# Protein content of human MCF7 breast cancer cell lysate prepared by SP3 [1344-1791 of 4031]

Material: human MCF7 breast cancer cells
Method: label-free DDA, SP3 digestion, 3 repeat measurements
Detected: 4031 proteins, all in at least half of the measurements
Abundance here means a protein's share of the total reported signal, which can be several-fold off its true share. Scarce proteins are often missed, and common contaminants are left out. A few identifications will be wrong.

Rank,Symbol,Description,Amount (ppm)
1344,SNW1,SNW domain-containing protein 1,93
1345,PPP4R3A,Serine/threonine-protein phosphatase 4 regulatory subunit 3A,93
1346,CTBP2,C-terminal-binding protein 2,92
1347,ACAT1,"Acetyl-CoA acetyltransferase, mitochondrial",92
1348,FERMT2,Fermitin family homolog 2,92
1349,RPL37A,Large ribosomal subunit protein eL43,92
1350,DHX36,ATP-dependent DNA/RNA helicase DHX36,92
1351,AGO2,Protein argonaute-2,92
1352,G3BP2,Ras GTPase-activating protein-binding protein 2,92
1353,EVPL,Envoplakin,92
1354,GALE,UDP-glucose 4-epimerase,92
1355,NOP56,Nucleolar protein 56,92
1356,HMBS,Porphobilinogen deaminase,92
1357,PDHA1,"Pyruvate dehydrogenase E1 component subunit alpha, somatic form, mitochondrial",92
1358,EIF2AK2,"Interferon-induced, double-stranded RNA-activated protein kinase",92
1359,HNRNPLL,Heterogeneous nuclear ribonucleoprotein L-like,92
1360,DLG1,Disks large homolog 1,91
1361,UBA5,Ubiquitin-like modifier-activating enzyme 5,91
1362,PLAA,Phospholipase A-2-activating protein,91
1363,MAT2B,Methionine adenosyltransferase 2 subunit beta,91
1364,CHERP,Calcium homeostasis endoplasmic reticulum protein,91
1365,PGM3,Phosphoacetylglucosamine mutase,91
1366,SLC2A1,"Solute carrier family 2, facilitated glucose transporter member 1",91
1367,DHX30,ATP-dependent RNA helicase DHX30,91
1368,SEC16A,Protein transport protein Sec16A,91
1369,CORO7,Coronin-7,91
1370,AGK,"Acylglycerol kinase, mitochondrial",91
1371,RCN2,Reticulocalbin-2,90
1372,ITGB4,Integrin beta-4,90
1373,PTPN23,Tyrosine-protein phosphatase non-receptor type 23,90
1374,CPSF2,Cleavage and polyadenylation specificity factor subunit 2,90
1375,ATP1B1,Sodium/potassium-transporting ATPase subunit beta-1,90
1376,TRMT112,Multifunctional methyltransferase subunit TRM112-like protein,90
1377,CSNK2B,Casein kinase II subunit beta,90
1378,ZC3H15,Zinc finger CCCH domain-containing protein 15,90
1379,ADPGK,ADP-dependent glucokinase,90
1380,ACTR1B,Beta-centractin,90
1381,DDRGK1,DDRGK domain-containing protein 1,90
1382,DHRS4/DHRS4L2,Dehydrogenase/reductase SDR family member 4,89
1383,GRIPAP1,GRIP1-associated protein 1,89
1384,CASK,Peripheral plasma membrane protein CASK,89
1385,RPS29,Small ribosomal subunit protein uS14,89
1386,PYGL,"Glycogen phosphorylase, liver form",89
1387,PGLS,6-phosphogluconolactonase,89
1388,DNAJC3,DnaJ homolog subfamily C member 3,89
1389,SNRPC,U1 small nuclear ribonucleoprotein C,89
1390,COPZ1,Coatomer subunit zeta-1,89
1391,DDAH1,"N(G),N(G)-dimethylarginine dimethylaminohydrolase 1",88
1392,DLAT,"Dihydrolipoyllysine-residue acetyltransferase component of pyruvate dehydrogenase complex, mitochondrial",88
1393,BTF3L4,Transcription factor BTF3 homolog 4,88
1394,TSG101,Tumor susceptibility gene 101 protein,88
1395,FAM98B,Protein FAM98B,88
1396,OXCT1,"Succinyl-CoA:3-ketoacid coenzyme A transferase 1, mitochondrial",88
1397,SRPRB,Signal recognition particle receptor subunit beta,88
1398,ATP5PD,"ATP synthase peripheral stalk subunit d, mitochondrial",88
1399,PNPT1,"Polyribonucleotide nucleotidyltransferase 1, mitochondrial",87
1400,ISOC2,Isochorismatase domain-containing protein 2,87
1401,ALDH4A1,"Delta-1-pyrroline-5-carboxylate dehydrogenase, mitochondrial",87
1402,CBS,Cystathionine beta-synthase,87
1403,PPP2R2A,Serine/threonine-protein phosphatase 2A 55 kDa regulatory subunit B alpha isoform,87
1404,STX16,Syntaxin-16,87
1405,PAFAH1B2,Platelet-activating factor acetylhydrolase IB subunit alpha2,87
1406,FAM50A,Protein FAM50A,87
1407,USP32,Ubiquitin carboxyl-terminal hydrolase 32,86
1408,KDM3B,Lysine-specific demethylase 3B,86
1409,TTN,Titin,86
1410,NR2F2/NR2F1,COUP transcription factor 2,86
1411,DIABLO,Diablo IAP-binding mitochondrial protein,86
1412,NMT1,Glycylpeptide N-tetradecanoyltransferase 1,86
1413,MRE11,Double-strand break repair protein MRE11,86
1414,GIT2,ARF GTPase-activating protein GIT2,86
1415,SF3B4,Splicing factor 3B subunit 4,86
1416,ATP13A1,Endoplasmic reticulum transmembrane helix translocase,86
1417,IPO9,Importin-9,86
1418,CD47,Leukocyte surface antigen CD47,86
1419,HIP1R,Huntingtin-interacting protein 1-related protein,85
1420,ATP2A3,Sarcoplasmic/endoplasmic reticulum calcium ATPase 3,85
1421,UFD1,Ubiquitin recognition factor in ER-associated degradation protein 1,85
1422,EPB41L1,Band 4.1-like protein 1,85
1423,RBM10,RNA-binding protein 10,85
1424,SRSF5,Serine/arginine-rich splicing factor 5,85
1425,NUTF2,Nuclear transport factor 2,85
1426,MACF1,"Microtubule-actin cross-linking factor 1, isoforms 1/2/3/4/5",85
1427,TMED7,Transmembrane emp24 domain-containing protein 7,85
1428,WDR77,Methylosome protein WDR77,85
1429,RMDN1,Regulator of microtubule dynamics protein 1,85
1430,NELFB,Negative elongation factor B,85
1431,UBE2M,NEDD8-conjugating enzyme Ubc12,85
1432,FKBP15,FK506-binding protein 15,84
1433,L2HGDH,"L-2-hydroxyglutarate dehydrogenase, mitochondrial",84
1434,ATP1B3,Sodium/potassium-transporting ATPase subunit beta-3,84
1435,SSR4,Translocon-associated protein subunit delta,84
1436,EPCAM,Epithelial cell adhesion molecule,84
1437,CRKL,Crk-like protein,84
1438,HMOX2,Heme oxygenase 2,84
1439,NUP133,Nuclear pore complex protein Nup133,83
1440,SMARCE1,SWI/SNF-related matrix-associated actin-dependent regulator of chromatin subfamily E member 1,83
1441,PREX1,"Phosphatidylinositol 3,4,5-trisphosphate-dependent Rac exchanger 1 protein",83
1442,EIF2B3,Translation initiation factor eIF2B subunit gamma,83
1443,TMA7/TMA7B,Translation machinery-associated protein 7,83
1444,WDR5,WD repeat-containing protein 5,83
1445,NAA50,N-alpha-acetyltransferase 50,83
1446,SEC61A1/SEC61A2,Protein transport protein Sec61 subunit alpha isoform 1,83
1447,WBP11,WW domain-binding protein 11,82
1448,SCAMP3,Secretory carrier-associated membrane protein 3,82
1449,ABI1,Abl interactor 1,82
1450,RPS27L,Ribosomal protein eS27-like,82
1451,ACACA,Acetyl-CoA carboxylase 1,82
1452,TIMM50,Mitochondrial import inner membrane translocase subunit TIM50,82
1453,DCAF7,DDB1- and CUL4-associated factor 7,82
1454,SLTM,SAFB-like transcription modulator,82
1455,FAM83B,Protein FAM83B,82
1456,CDC42BPB,Serine/threonine-protein kinase MRCK beta,82
1457,ELAPOR1,Endosome/lysosome-associated apoptosis and autophagy regulator 1,82
1458,GMPR2,GMP reductase 2,82
1459,VMP1,Vacuole membrane protein 1,82
1460,CAST,Calpastatin,82
1461,NDUFV1,"NADH dehydrogenase [ubiquinone] flavoprotein 1, mitochondrial",81
1462,ATP5IF1,"ATPase inhibitor, mitochondrial",81
1463,AP2S1,AP-2 complex subunit sigma,81
1464,ABHD12,Lysophosphatidylserine lipase ABHD12,81
1465,EIF4A2,Eukaryotic initiation factor 4A-II,81
1466,SH3BGRL3,SH3 domain-binding glutamic acid-rich-like protein 3,81
1467,KPNA1,Importin subunit alpha-5,81
1468,TRNT1,"CCA tRNA nucleotidyltransferase 1, mitochondrial",81
1469,SDSL,Serine dehydratase-like,81
1470,YLPM1,YLP motif-containing protein 1,80
1471,HAGH,"Hydroxyacylglutathione hydrolase, mitochondrial",80
1472,ANKFY1,Rabankyrin-5,80
1473,HLA-A,"HLA class I histocompatibility antigen, A alpha chain",80
1474,SAMM50,Sorting and assembly machinery component 50 homolog,80
1475,BAZ1B,Tyrosine-protein kinase BAZ1B,80
1476,SH3BGRL,Adapter SH3BGRL,80
1477,RECQL,ATP-dependent DNA helicase Q1,80
1478,SH3GL1,Endophilin-A2,80
1479,SRSF9,Serine/arginine-rich splicing factor 9,79
1480,XPNPEP1,Xaa-Pro aminopeptidase 1,79
1481,TCF25,Ribosome quality control complex subunit TCF25,79
1482,PPP2R5D,Serine/threonine-protein phosphatase 2A 56 kDa regulatory subunit delta isoform,79
1483,PRRC1,Protein PRRC1,79
1484,FAM162A,Protein FAM162A,79
1485,SCAMP2,Secretory carrier-associated membrane protein 2,79
1486,ENOPH1,Enolase-phosphatase E1,78
1487,ATP6V1B2,"V-type proton ATPase subunit B, brain isoform",78
1488,LRRFIP1,Leucine-rich repeat flightless-interacting protein 1,78
1489,RAD21,Double-strand-break repair protein rad21 homolog,78
1490,EBP,"3-beta-hydroxysteroid-Delta(8),Delta(7)-isomerase",78
1491,GOLGA4,Golgin subfamily A member 4,78
1492,ZNF185,Zinc finger protein 185,78
1493,KDM5B,Lysine-specific demethylase 5B,78
1494,TMED4,Transmembrane emp24 domain-containing protein 4,78
1495,TBCD,Tubulin-specific chaperone D,78
1496,USP39,Ubiquitin carboxyl-terminal hydrolase 39,78
1497,TMEM14C,Transmembrane protein 14C,78
1498,CCDC124,Coiled-coil domain-containing protein 124,77
1499,SLC44A2,Choline transporter-like protein 2,77
1500,BPTF,Nucleosome-remodeling factor subunit BPTF,77
1501,PBXIP1,Pre-B-cell leukemia transcription factor-interacting protein 1,77
1502,RAB5A,Ras-related protein Rab-5A,77
1503,TRIR,Telomerase RNA component interacting RNase,77
1504,ZFR,Zinc finger RNA-binding protein,77
1505,CARHSP1,Calcium-regulated heat-stable protein 1,77
1506,PPME1,Protein phosphatase methylesterase 1,76
1507,CZIB,CXXC motif containing zinc binding protein,76
1508,ARHGEF1,Rho guanine nucleotide exchange factor 1,76
1509,ARFGAP2,ADP-ribosylation factor GTPase-activating protein 2,76
1510,YKT6,Synaptobrevin homolog YKT6,76
1511,PELP1,"Proline-, glutamic acid- and leucine-rich protein 1",76
1512,TPM4,Tropomyosin alpha-4 chain,76
1513,MDP1,Magnesium-dependent phosphatase 1,76
1514,TMEM205,Transmembrane protein 205,76
1515,AHCYL1,S-adenosylhomocysteine hydrolase-like protein 1,76
1516,IK,Protein Red,76
1517,EXOC4,Exocyst complex component 4,76
1518,IDH3G,"Isocitrate dehydrogenase [NAD] subunit gamma, mitochondrial",75
1519,AP1M1,AP-1 complex subunit mu-1,75
1520,PPT1,Palmitoyl-protein thioesterase 1,75
1521,ATP5MJ,"ATP synthase F(0) complex subunit j, mitochondrial",75
1522,UCHL5,Ubiquitin carboxyl-terminal hydrolase isozyme L5,75
1523,PPP6C,Serine/threonine-protein phosphatase 6 catalytic subunit,75
1524,NXF1,Nuclear RNA export factor 1,75
1525,PYCR3,Pyrroline-5-carboxylate reductase 3,75
1526,M6PR,Cation-dependent mannose-6-phosphate receptor,74
1527,TJP2,Tight junction protein 2,74
1528,AP2A2,AP-2 complex subunit alpha-2,74
1529,PAK4,Serine/threonine-protein kinase PAK 4,74
1530,MECP2,Methyl-CpG-binding protein 2,74
1531,MMS19,MMS19 nucleotide excision repair protein homolog,74
1532,TOR1AIP1,Torsin-1A-interacting protein 1,74
1533,STK26,Serine/threonine-protein kinase 26,74
1534,GBF1,Golgi-specific brefeldin A-resistance guanine nucleotide exchange factor 1,74
1535,POLA1,DNA polymerase alpha catalytic subunit,74
1536,FSCN1,Fascin,74
1537,RALA,Ras-related protein Ral-A,74
1538,MPST,3-mercaptopyruvate sulfurtransferase,74
1539,RCOR1,REST corepressor 1,74
1540,DDX54,ATP-dependent RNA helicase DDX54,74
1541,TNPO3,Transportin-3,73
1542,DHX29,ATP-dependent RNA helicase DHX29,73
1543,CHMP5,Charged multivesicular body protein 5,73
1544,RAB18,Ras-related protein Rab-18,73
1545,GAA,Lysosomal alpha-glucosidase,73
1546,PAFAH1B1,Platelet-activating factor acetylhydrolase IB subunit beta,73
1547,EEF1E1,Eukaryotic translation elongation factor 1 epsilon-1,73
1548,CPSF1,Cleavage and polyadenylation specificity factor subunit 1,73
1549,RABL6,Rab-like protein 6,73
1550,LYPLA1,Acyl-protein thioesterase 1,73
1551,NUP107,Nuclear pore complex protein Nup107,73
1552,PDLIM1,PDZ and LIM domain protein 1,73
1553,UBXN1,UBX domain-containing protein 1,73
1554,CISD1,CDGSH iron-sulfur domain-containing protein 1,73
1555,RELA,Transcription factor p65,72
1556,PKP3,Plakophilin-3,72
1557,PLCG1,"1-phosphatidylinositol 4,5-bisphosphate phosphodiesterase gamma-1",72
1558,MIB1,E3 ubiquitin-protein ligase MIB1,72
1559,SRRM1,Serine/arginine repetitive matrix protein 1,72
1560,PTGFRN,Prostaglandin F2 receptor negative regulator,72
1561,CRNKL1,Crooked neck-like protein 1,72
1562,SYMPK,Symplekin,72
1563,POLD1,DNA polymerase delta catalytic subunit,72
1564,TBL1XR1,F-box-like/WD repeat-containing protein TBL1XR1,72
1565,GNPDA1,Glucosamine-6-phosphate deaminase 1,72
1566,RABIF,Guanine nucleotide exchange factor MSS4,72
1567,STAM,Signal transducing adapter molecule 1,72
1568,TPP2,Tripeptidyl-peptidase 2,71
1569,MANF,Mesencephalic astrocyte-derived neurotrophic factor,71
1570,COTL1,Coactosin-like protein,71
1571,GEMIN5,Gem-associated protein 5,71
1572,RBM15,RNA-binding protein 15,71
1573,NDUFS3,"NADH dehydrogenase [ubiquinone] iron-sulfur protein 3, mitochondrial",71
1574,ITGAV,Integrin alpha-V,71
1575,MRTO4,mRNA turnover protein 4 homolog,71
1576,NDUFS2,"NADH dehydrogenase [ubiquinone] iron-sulfur protein 2, mitochondrial",71
1577,TCEAL4,Transcription elongation factor A protein-like 4,71
1578,INPPL1,"Phosphatidylinositol 3,4,5-trisphosphate 5-phosphatase 2",71
1579,LIN7C,Protein lin-7 homolog C,71
1580,EHD4,EH domain-containing protein 4,70
1581,ABCF2,ATP-binding cassette sub-family F member 2,70
1582,SAP18,Histone deacetylase complex subunit SAP18,70
1583,TMED5,Transmembrane emp24 domain-containing protein 5,70
1584,TRMT10C,tRNA methyltransferase 10 homolog C,70
1585,EFHD2,EF-hand domain-containing protein D2,70
1586,MTPN,Myotrophin,70
1587,ERGIC1,Endoplasmic reticulum-Golgi intermediate compartment protein 1,70
1588,TARS2,"Threonine--tRNA ligase, mitochondrial",69
1589,MRPS27,Small ribosomal subunit protein mS27,69
1590,MRPS22,Small ribosomal subunit protein mS22,69
1591,METAP1,Methionine aminopeptidase 1,69
1592,CSNK2A2,Casein kinase II subunit alpha',69
1593,PSMD10,26S proteasome non-ATPase regulatory subunit 10,69
1594,ADSS2,Adenylosuccinate synthetase isozyme 2,69
1595,ARFIP1,Arfaptin-1,69
1596,RNF213,E3 ubiquitin-protein ligase RNF213,69
1597,RFC4,Replication factor C subunit 4,69
1598,CLUH,Clustered mitochondria protein homolog,69
1599,AQR,RNA helicase aquarius,68
1600,POLDIP3,Polymerase delta-interacting protein 3,68
1601,RPL39P5/RPL39,Putative ribosomal protein eL39-like 5,68
1602,NAPRT,Nicotinate phosphoribosyltransferase,68
1603,PRKAA1,5'-AMP-activated protein kinase catalytic subunit alpha-1,68
1604,DIP2B,Disco-interacting protein 2 homolog B,68
1605,CPSF7,Cleavage and polyadenylation specificity factor subunit 7,68
1606,KPNA3,Importin subunit alpha-4,68
1607,RAB22A,Ras-related protein Rab-22A,68
1608,METAP2,Methionine aminopeptidase 2,68
1609,EIF1AX/EIF1AY,"Eukaryotic translation initiation factor 1A, X-chromosomal",68
1610,ATP5MG,"ATP synthase F(0) complex subunit g, mitochondrial",68
1611,SLC12A2,Solute carrier family 12 member 2,67
1612,PFDN6,Prefoldin subunit 6,67
1613,MYG1,MYG1 exonuclease,67
1614,GCA,Grancalcin,67
1615,ACOX3,Peroxisomal acyl-coenzyme A oxidase 3,67
1616,MYDGF,Myeloid-derived growth factor,67
1617,SYNE1,Nesprin-1,67
1618,GSTZ1,Maleylacetoacetate isomerase,67
1619,FMR1,Fragile X messenger ribonucleoprotein 1,67
1620,SDHB,"Succinate dehydrogenase [ubiquinone] iron-sulfur subunit, mitochondrial",67
1621,CHTOP,Chromatin target of PRMT1 protein,67
1622,PTCD3,Small ribosomal subunit protein mS39,67
1623,VAV2,Guanine nucleotide exchange factor VAV2,67
1624,SRPRA,Signal recognition particle receptor subunit alpha,67
1625,HEBP1,Heme-binding protein 1,67
1626,FKBP8,Peptidyl-prolyl cis-trans isomerase FKBP8,66
1627,ARPC1B,Actin-related protein 2/3 complex subunit 1B,66
1628,LAMP2,Lysosome-associated membrane glycoprotein 2,66
1629,OGFR,Opioid growth factor receptor,66
1630,MYO1D,Unconventional myosin-Id,66
1631,ADRM1,Proteasomal ubiquitin receptor ADRM1,66
1632,CAB39,Calcium-binding protein 39,66
1633,ABCF3,ATP-binding cassette sub-family F member 3,66
1634,SEPHS2,"Selenide, water dikinase 2",66
1635,GTF3C4,General transcription factor 3C polypeptide 4,66
1636,SCARB2,Lysosome membrane protein 2,66
1637,PPIL3,Peptidyl-prolyl cis-trans isomerase-like 3,65
1638,CLPTM1,Putative lipid scramblase CLPTM1,65
1639,SEC61B,Protein transport protein Sec61 subunit beta,65
1640,NDUFA10,"NADH dehydrogenase [ubiquinone] 1 alpha subcomplex subunit 10, mitochondrial",65
1641,CSTF1,Cleavage stimulation factor subunit 1,65
1642,ZYX,Zyxin,65
1643,MB,Myoglobin,65
1644,PPIC,Peptidyl-prolyl cis-trans isomerase C,65
1645,ATP6V1C1,V-type proton ATPase subunit C 1,65
1646,PACSIN3,Protein kinase C and casein kinase substrate in neurons protein 3,65
1647,GAN,Gigaxonin,65
1648,EPB41L2,Band 4.1-like protein 2,65
1649,RBM12,RNA-binding protein 12,65
1650,DKC1,H/ACA ribonucleoprotein complex subunit DKC1,65
1651,PPIL1,Peptidyl-prolyl cis-trans isomerase-like 1,65
1652,NDUFA4,Cytochrome c oxidase subunit NDUFA4,64
1653,PTCD1,"Pentatricopeptide repeat-containing protein 1, mitochondrial",64
1654,GRSF1,G-rich sequence factor 1,64
1655,RHOT2,Mitochondrial Rho GTPase 2,64
1656,CLIC3,Chloride intracellular channel protein 3,64
1657,PCNP,PEST proteolytic signal-containing nuclear protein,64
1658,WASF2,Actin-binding protein WASF2,64
1659,PRPS1,Ribose-phosphate pyrophosphokinase 1,64
1660,FABP5,Fatty acid-binding protein 5,64
1661,TSNAX,Translin-associated protein X,64
1662,GLO1,Lactoylglutathione lyase,64
1663,ALCAM,CD166 antigen,64
1664,CPT2,"Carnitine O-palmitoyltransferase 2, mitochondrial",64
1665,HDGFL2,Hepatoma-derived growth factor-related protein 2,64
1666,PITPNA,Phosphatidylinositol transfer protein alpha isoform,64
1667,XPO7,Exportin-7,64
1668,SF3B6,Splicing factor 3B subunit 6,64
1669,NCLN,BOS complex subunit NCLN,64
1670,AACS,Acetoacetyl-CoA synthetase,64
1671,ZC3HAV1,Zinc finger CCCH-type antiviral protein 1,64
1672,UBFD1,Ubiquitin domain-containing protein UBFD1,63
1673,JPT1,Jupiter microtubule associated homolog 1,63
1674,FBXO22,F-box only protein 22,63
1675,CD2BP2,CD2 antigen cytoplasmic tail-binding protein 2,63
1676,GMPPA,Mannose-1-phosphate guanylyltransferase regulatory subunit alpha,63
1677,PTPN6,Tyrosine-protein phosphatase non-receptor type 6,63
1678,CLPX,"ATP-dependent clpX-like chaperone, mitochondrial",63
1679,MTA1,Metastasis-associated protein MTA1,63
1680,TBC1D9B,TBC1 domain family member 9B,63
1681,HSPA4L,Heat shock 70 kDa protein 4L,63
1682,CARS1,"Cysteine--tRNA ligase, cytoplasmic",62
1683,PPP2CA,Serine/threonine-protein phosphatase 2A catalytic subunit alpha isoform,62
1684,RAB5B,Ras-related protein Rab-5B,62
1685,COASY,Bifunctional coenzyme A synthase,62
1686,GAK,Cyclin-G-associated kinase,62
1687,MARCKSL1,MARCKS-related protein,62
1688,EMC2,ER membrane protein complex subunit 2,62
1689,MTOR,Serine/threonine-protein kinase mTOR,62
1690,SYNJ2BP,Synaptojanin-2-binding protein,62
1691,CSTF3,Cleavage stimulation factor subunit 3,62
1692,PPAT,Amidophosphoribosyltransferase,61
1693,DDX18,ATP-dependent RNA helicase DDX18,61
1694,PFDN2,Prefoldin subunit 2,61
1695,CD44,CD44 antigen,61
1696,CTNNBL1,Beta-catenin-like protein 1,61
1697,ACBD3,Golgi resident protein GCP60,61
1698,CDK5RAP3,CDK5 regulatory subunit-associated protein 3,61
1699,PMVK,Phosphomevalonate kinase,61
1700,MEMO1,Protein MEMO1,61
1701,SH2D4A,SH2 domain-containing protein 4A,61
1702,COX6A1,"Cytochrome c oxidase subunit 6A1, mitochondrial",61
1703,IMPDH1,Inosine-5'-monophosphate dehydrogenase 1,60
1704,IAH1,Isoamyl acetate-hydrolyzing esterase 1 homolog,60
1705,MPP7,MAGUK p55 subfamily member 7,60
1706,RBM47,RNA-binding protein 47,60
1707,DTD1,D-aminoacyl-tRNA deacylase 1,60
1708,RER1,Protein RER1,60
1709,AK1,Adenylate kinase isoenzyme 1,60
1710,ADISSP,Adipose-secreted signaling protein,60
1711,TRRAP,Transformation/transcription domain-associated protein,60
1712,SCAMP1,Secretory carrier-associated membrane protein 1,60
1713,CBR3,Carbonyl reductase [NADPH] 3,60
1714,STX4,Syntaxin-4,60
1715,COG7,Conserved oligomeric Golgi complex subunit 7,60
1716,GRWD1,Glutamate-rich WD repeat-containing protein 1,60
1717,PREB,Guanine nucleotide-exchange factor SEC12,60
1718,PEPD,Xaa-Pro dipeptidase,60
1719,NCAM2,Neural cell adhesion molecule 2,60
1720,DHRS7,Dehydrogenase/reductase SDR family member 7,59
1721,FIP1L1,Pre-mRNA 3'-end-processing factor FIP1,59
1722,ATP6V1E1,V-type proton ATPase subunit E 1,59
1723,PES1,Pescadillo homolog,59
1724,PUS7,Pseudouridylate synthase 7 homolog,59
1725,PPFIA1,Liprin-alpha-1,59
1726,EXOSC10,Exosome complex component 10,59
1727,HSPBP1,Hsp70-binding protein 1,59
1728,ASCC3,Activating signal cointegrator 1 complex subunit 3,59
1729,CRYZ,Quinone oxidoreductase,59
1730,MYEF2,Myelin expression factor 2,59
1731,MKI67,Proliferation marker protein Ki-67,59
1732,INTS3,Integrator complex subunit 3,59
1733,GALNT3,Polypeptide N-acetylgalactosaminyltransferase 3,59
1734,L1RE1,LINE-1 retrotransposable element ORF1 protein,59
1735,ILKAP,Integrin-linked kinase-associated serine/threonine phosphatase 2C,59
1736,VRK1,Serine/threonine-protein kinase VRK1,59
1737,RAP1GDS1,Rap1 GTPase-GDP dissociation stimulator 1,59
1738,LSM14A,Protein LSM14 homolog A,58
1739,THOP1,Thimet oligopeptidase,58
1740,AGR3,Anterior gradient protein 3,58
1741,YBX3,Y-box-binding protein 3,58
1742,NDUFA9,"NADH dehydrogenase [ubiquinone] 1 alpha subcomplex subunit 9, mitochondrial",58
1743,ATG7,Ubiquitin-like modifier-activating enzyme ATG7,58
1744,COPS8,COP9 signalosome complex subunit 8,58
1745,CHLSN,Protein cholesin,58
1746,MACROH2A2,Core histone macro-H2A.2,58
1747,SNX12,Sorting nexin-12,58
1748,PYCR1,"Pyrroline-5-carboxylate reductase 1, mitochondrial",58
1749,ITPA,Inosine triphosphate pyrophosphatase,58
1750,STRN,Striatin,58
1751,ROCK2,Rho-associated protein kinase 2,58
1752,NUP54,Nucleoporin p54,57
1753,ACAA2,"3-ketoacyl-CoA thiolase, mitochondrial",57
1754,LIG1,DNA ligase 1,57
1755,PRMT6,Protein arginine N-methyltransferase 6,57
1756,PPIF,"Peptidyl-prolyl cis-trans isomerase F, mitochondrial",57
1757,HDDC2,5'-deoxynucleotidase HDDC2,57
1758,CIAPIN1,Anamorsin,57
1759,GMDS,"GDP-mannose 4,6 dehydratase",57
1760,PPIH,Peptidyl-prolyl cis-trans isomerase H,57
1761,ITPR3,"Inositol 1,4,5-trisphosphate-gated calcium channel ITPR3",57
1762,ACOX1,Peroxisomal acyl-coenzyme A oxidase 1,57
1763,DENR,Density-regulated protein,57
1764,UAP1L1,UDP-N-acetylhexosamine pyrophosphorylase-like protein 1,57
1765,DBI,Acyl-CoA-binding protein,57
1766,DHCR24,Delta(24)-sterol reductase,57
1767,VPS4B,Vacuolar protein sorting-associated protein 4B,57
1768,SAR1B,Small COPII coat GTPase SAR1B,57
1769,DAG1,Dystroglycan 1,57
1770,ARPP19,cAMP-regulated phosphoprotein 19,57
1771,RNF40,E3 ubiquitin-protein ligase BRE1B,56
1772,TNPO2,Transportin-2,56
1773,MRPS7,Small ribosomal subunit protein uS7m,56
1774,RFC5,Replication factor C subunit 5,56
1775,EIF2B2,Translation initiation factor eIF2B subunit beta,56
1776,AFG3L2,Mitochondrial inner membrane m-AAA protease component AFG3L2,56
1777,IRS1,Insulin receptor substrate 1,56
1778,XAB2,Pre-mRNA-splicing factor SYF1,56
1779,HSPA2,Heat shock-related 70 kDa protein 2,56
1780,QNG1,Queuosine 5'-phosphate N-glycosylase/hydrolase,56
1781,BROX,BRO1 domain-containing protein BROX,56
1782,GUSB,Beta-glucuronidase,56
1783,MARK2,Serine/threonine-protein kinase MARK2,56
1784,CELSR2,Cadherin EGF LAG seven-pass G-type receptor 2,56
1785,UBE2V1,Ubiquitin-conjugating enzyme E2 variant 1,56
1786,RAB35,Ras-related protein Rab-35,56
1787,RAB3GAP1,Rab3 GTPase-activating protein catalytic subunit,55
1788,PRKRA,Interferon-inducible double-stranded RNA-dependent protein kinase activator A,55
1789,CPNE1,Copine-1,55
1790,RPP40,Ribonuclease P protein subunit p40,55
1791,VPS33B,Vacuolar protein sorting-associated protein 33B,55